Title: Human chromophobe renal cell carcinoma compared with adjacent non-tumour kidney (rows 1–346 of 693)

Tumour tissue from chromophobe renal cell carcinoma was compared with nearby non-tumour kidney taken from the same patients. This cancer is thought to arise from intercalated cells of the collecting duct, which secrete acid or base using a vacuolar proton pump, while the surrounding cortex consists mostly of proximal tubule.

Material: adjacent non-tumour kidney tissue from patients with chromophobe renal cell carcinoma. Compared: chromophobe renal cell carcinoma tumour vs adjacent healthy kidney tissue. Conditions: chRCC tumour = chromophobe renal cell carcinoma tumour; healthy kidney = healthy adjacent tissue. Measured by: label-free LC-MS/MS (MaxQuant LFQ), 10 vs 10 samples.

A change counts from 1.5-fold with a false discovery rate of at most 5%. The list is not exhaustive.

Of 1941 proteins compared, 287 were higher and 406 lower in “chRCC tumour” than in “healthy kidney”.

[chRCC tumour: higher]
  ATP6V0D2; 130-fold
  ATP6V0A4; 100-fold
  GPNMB; 62-fold
  CKMT1A; 61-fold
  PLCG2; 54-fold
  CKMT2; 48-fold
  POSTN; 37-fold
  EPDR1; 26-fold
  CES1; 21-fold
  PVALB; 18-fold
  STIM1; 16-fold
  MYH14; 14-fold
  LGALS3; 11-fold
  SCIN; 10-fold
  RHCG; 10-fold
  KIF13B; 10-fold
  NAMPT; 9.4-fold
  DHRS7; 9.2-fold
  LIMA1; 8.4-fold
  ARL8B; 8.2-fold
  ANK1; 7.6-fold
  MAP2; 7.6-fold
  LIMCH1; 7.6-fold
  KRT7; 7.1-fold
  DIAPH1; 6.4-fold
  LAMP2; 5.9-fold
  CKB; 5.8-fold
  CD9; 5.8-fold
  IDH3G; 5.7-fold
  SNTB1; 5.5-fold
  TIMMDC1; 5.4-fold
  CTSD; 5.4-fold
  FTH1; 5.3-fold
  DSP; 5.3-fold
  HPRT1; 5.3-fold
  HEXA; 4.9-fold
  SCRN1; 4.9-fold
  CUL5; 4.8-fold
  TWF1; 4.8-fold
  HEXB; 4.6-fold
  BPGM; 4.5-fold
  KRT18; 4.5-fold
  CYCS; 4.4-fold
  C1QB; 4.2-fold
  PYGB; 4.1-fold
  IDH3A; 4-fold
  PFKM; 4-fold
  PGP; 3.9-fold
  GPD1L; 3.9-fold
  NDRG2; 3.8-fold
  ABHD11; 3.7-fold
  PKM; 3.7-fold
  LCP1; 3.7-fold
  NDUFAF4; 3.6-fold
  AGL; 3.6-fold
  TBC1D24; 3.6-fold
  PRCP; 3.5-fold
  IDH3B; 3.5-fold
  DPP7; 3.4-fold
  CAST; 3.4-fold
  DBN1; 3.4-fold
  SCARB2; 3.3-fold
  MGLL; 3.3-fold
  RAB2A; 3.3-fold
  ALDOA; 3.3-fold
  RDH13; 3.3-fold
  CORO1A; 3.2-fold
  EEA1; 3.2-fold
  NIPSNAP2; 3.2-fold
  ASAH1; 3.2-fold
  TFRC; 3.1-fold
  HEBP1; 3.1-fold
  TOM1; 3.1-fold
  MOB1A/MOB1B; 3.1-fold
  SDCBP; 3.1-fold
  BOLA2; 3.1-fold
  NAGA; 3.1-fold
  SSBP1; 3.1-fold
  RAB9A; 3.1-fold
  PFN2; 3.1-fold
  TES; 3-fold
  SPTBN2; 3-fold
  PRKAR1A; 3-fold
  GSTZ1; 3-fold
  ACSS3; 2.9-fold
  EML2; 2.9-fold
  EFHD2; 2.9-fold
  CA2; 2.9-fold
  SLC4A1; 2.9-fold
  CAPG; 2.9-fold
  KRT8; 2.8-fold
  ALDOC; 2.8-fold
  SACM1L; 2.8-fold
  SRSF9; 2.8-fold
  RAB11B; 2.8-fold
  BCAT2; 2.8-fold
  YWHAH; 2.7-fold
  RAB14; 2.7-fold
  ACADL; 2.7-fold
  USP7; 2.7-fold
  PTPN23; 2.7-fold
  ENDOD1; 2.7-fold
  MANF; 2.6-fold
  MAGED2; 2.6-fold
  S100A11; 2.6-fold
  PSAP; 2.6-fold
  NAP1L4; 2.6-fold
  HSPA4L; 2.6-fold
  GPI; 2.5-fold

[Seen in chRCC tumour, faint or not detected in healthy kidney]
  KIF21A; 8/10 replicates
  IL18; 10/10 replicates
  PLBD1; 8/10 replicates
  SPARCL1; 10/10 replicates
  UPP1; 10/10 replicates
  H1-5; 8/10 replicates
  MUC1; 9/10 replicates
  PRKCD; 8/10 replicates
  TANGO2; 8/10 replicates
  DNASE2; 9/10 replicates
  CORO7; 10/10 replicates
  CEND1; 8/10 replicates
  MAN2B1; 8/10 replicates
  GOLM1; 8/10 replicates
  PPFIBP2; 8/10 replicates
  PACS1; 8/10 replicates
  PLBD2; 8/10 replicates
  ATP9A; 8/10 replicates
  PHKB; 8/10 replicates
  RDH14; 8/10 replicates
  RALGAPA2; 8/10 replicates

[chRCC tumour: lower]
  BHMT; 1600-fold
  LRP2; 980-fold
  ALDOB; 720-fold
  GPD1; 410-fold
  CUBN; 400-fold
  PCK2; 360-fold
  GATM; 180-fold
  MME; 180-fold
  ASS1; 130-fold
  GSTA1/GSTA3; 94-fold
  BPHL; 90-fold
  ALDH4A1; 72-fold
  AK4; 68-fold
  ABAT; 66-fold
  PSAT1; 60-fold
  EHHADH; 55-fold
  KHK; 49-fold
  GSTM3; 49-fold
  ACY1; 46-fold
  TKFC; 45-fold
  CHDH; 38-fold
  CLIC4; 37-fold
  PC; 37-fold
  SFXN2; 29-fold
  DAB2; 28-fold
  GGH; 27-fold
  EPHX1; 26-fold
  ACSF2; 25-fold
  SLC27A2; 20-fold
  ALDH3A2; 18-fold
  CMBL; 17-fold
  C11orf54; 16-fold
  FBP1; 16-fold
  GPX3; 16-fold
  SMIM24; 15-fold
  ALDH2; 15-fold
  SLC3A2; 14-fold
  RIDA; 14-fold
  ACADM; 13-fold
  RBP4; 13-fold
  ACAA1; 12-fold
  HIBCH; 12-fold
  ALDH6A1; 11-fold
  ACADSB; 11-fold
  TNS1; 11-fold
  GALM; 11-fold
  FECH; 11-fold
  PHGDH; 11-fold
  AKR7A3; 9.2-fold
  OCIAD2; 8.8-fold
  AKR1A1; 8.3-fold
  ADIRF; 8.2-fold
  ECHS1; 7.8-fold
  EPB41L3; 7.6-fold
  ECHDC3; 7.2-fold
  NQO2; 7.2-fold
  NDUFA7; 7.2-fold
  ECHDC1; 7.1-fold
  LRPAP1; 7.1-fold
  KRT19; 7-fold
  OAT; 7-fold
  NHERF1; 6.9-fold
  DDAH1; 6.9-fold
  TPMT; 6.8-fold
  UGDH; 6.5-fold
  AMBP; 6.4-fold
  SORD; 6.4-fold
  CRYL1; 6.3-fold
  LAMB2; 6.1-fold
  DHRS4/DHRS4L2; 6.1-fold
  CYB5A; 6.1-fold
  Mitochondrial dicarboxylate carrier (B4DLN1); 6-fold
  EHD1; 5.9-fold
  MCCC1; 5.8-fold
  DPP4; 5.7-fold
  GK/GK3; 5.7-fold
  F9; 5.5-fold
  CRYZ; 5.5-fold
  COL18A1; 5.3-fold
  NDUFA10; 5.2-fold
  NIT2; 5.2-fold
  NDUFS6; 5.2-fold
  NDUFA9; 5-fold
  MAPT; 5-fold
  TPM2; 5-fold
  HMGCL; 4.9-fold
  NDUFV1; 4.9-fold
  GM2A; 4.8-fold
  COTL1; 4.8-fold
  ADD3; 4.7-fold
  TTC38; 4.6-fold
  NDUFB8; 4.6-fold
  HDHD3; 4.6-fold
  GALK1; 4.6-fold
  IDH1; 4.5-fold
  DCXR; 4.5-fold
  NDUFB9; 4.4-fold
  MTARC2; 4.4-fold
  CALD1; 4.4-fold
  ALDH7A1; 4.4-fold
  ACTA2; 4.4-fold
  NDUFS4; 4.3-fold
  MYH10; 4.1-fold
  ITGA1; 4.1-fold
  ECI2; 4.1-fold
  EPHX2; 4-fold
  GLS; 4-fold
  DPYSL2; 4-fold
  ADD1; 3.9-fold

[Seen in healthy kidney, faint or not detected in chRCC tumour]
  ACSM2B; 9/10 replicates
  AGMAT; 9/10 replicates
  CALB1; 9/10 replicates
  GLYAT; 9/10 replicates
  PDZK1/PDZK1P1; 10/10 replicates
  UGT2B7; 8/10 replicates
  PBLD; 10/10 replicates
  FTCD; 8/10 replicates
  SHMT1; 10/10 replicates
  ACSM2A; 8/10 replicates
  FABP1; 10/10 replicates
  DPYS; 9/10 replicates
  DDC; 9/10 replicates
  UGT1A9/UGT1A8/UGT1A10; 8/10 replicates
  SLC4A4; 8/10 replicates
  VIL1; 9/10 replicates
  HOGA1; 10/10 replicates
  TINAG; 8/10 replicates
  PAH; 8/10 replicates
  AGXT2; 8/10 replicates
  BBOX1; 9/10 replicates
  UMOD; 10/10 replicates
  PDZK1IP1; 9/10 replicates
  PKLR; 9/10 replicates
  GGACT; 9/10 replicates
  AOC1; 10/10 replicates
  MSRA; 9/10 replicates
  SARDH; 8/10 replicates
  BHMT2; 8/10 replicates
  ENPEP; 10/10 replicates
  MGAM; 9/10 replicates
  RBP5; 8/10 replicates
  ADH6; 8/10 replicates
  ASPDH; 8/10 replicates
  XPNPEP2; 8/10 replicates
  CYP4A11/CYP4A22; 8/10 replicates
  AQP1; 10/10 replicates
  MIOX; 9/10 replicates
  GLDC; 8/10 replicates
  ACY3; 9/10 replicates
  SLC5A12; 8/10 replicates
  NAT8; 8/10 replicates
  ALDH8A1; 8/10 replicates
  GIPC2; 8/10 replicates
  ACE; 9/10 replicates
  ACOX1; 8/10 replicates
  PRODH2; 8/10 replicates
  ENTPD5; 8/10 replicates
  GLYATL1; 8/10 replicates
  SLC5A2; 8/10 replicates
  SLC6A19; 8/10 replicates
  SLC22A8; 8/10 replicates
  DAO; 8/10 replicates
  AMN; 8/10 replicates
  GAMT; 8/10 replicates
  ACOX2; 8/10 replicates
  KMO; 8/10 replicates
  CRYAA; 8/10 replicates
  PTGDS; 8/10 replicates
  CLTRN; 8/10 replicates
  HAO2; 8/10 replicates
  CDH2; 8/10 replicates
  NAPSA; 8/10 replicates
  HAAO; 10/10 replicates
  SDC1; 8/10 replicates
  FAM151A; 8/10 replicates
  SLC36A2; 8/10 replicates
  SUGCT; 8/10 replicates
  ASRGL1; 10/10 replicates
  UGT2A3; 8/10 replicates
  SLC3A1; 8/10 replicates
  SUSD2; 8/10 replicates
  SLC12A1; 9/10 replicates
  GPT; 9/10 replicates
  ACE2; 8/10 replicates
  SLC13A3; 8/10 replicates
  NHERF2; 10/10 replicates
  NIT1; 8/10 replicates
  SLC23A1; 8/10 replicates
  SLC7A8; 8/10 replicates
  SLC5A10; 8/10 replicates
  LGALS2; 8/10 replicates
  THNSL1; 9/10 replicates
  SCLY; 8/10 replicates
  LAD1; 8/10 replicates
  SLC22A6; 8/10 replicates
  PLEKHA5; 8/10 replicates
  PHYHD1; 9/10 replicates
  EHD3; 8/10 replicates
  ABCD3; 9/10 replicates
  DHTKD1; 8/10 replicates
  DECR2; 8/10 replicates
  CDHR2; 8/10 replicates
  TMT1B; 8/10 replicates
  RBKS; 8/10 replicates
  PSPH; 8/10 replicates
  SORBS3; 10/10 replicates
  EPB41L2; 10/10 replicates
  SLC37A4; 8/10 replicates
  BAIAP2; 8/10 replicates
  CDH6; 8/10 replicates
  PGPEP1; 8/10 replicates
  SLC13A2; 8/10 replicates
  SLCO4C1; 8/10 replicates
  MTTP; 8/10 replicates
  L3HYPDH; 8/10 replicates
  KLC4; 8/10 replicates

Subunits of the vacuolar proton ATPase specific to intercalated cells (ATP6V0D2, ATP6V0A4) and the ammonium transporter RHCG are among the highest increases, along with KRT7, MUC1 and lysosomal proteins, which is consistent with a distal-nephron origin. The steepest decreases are proximal tubule proteins such as the endocytic receptors megalin (LRP2) and cubilin, aldolase B and BHMT. Much of the difference therefore reflects loss of proximal tubule cells in the tumour rather than changes within a single cell type.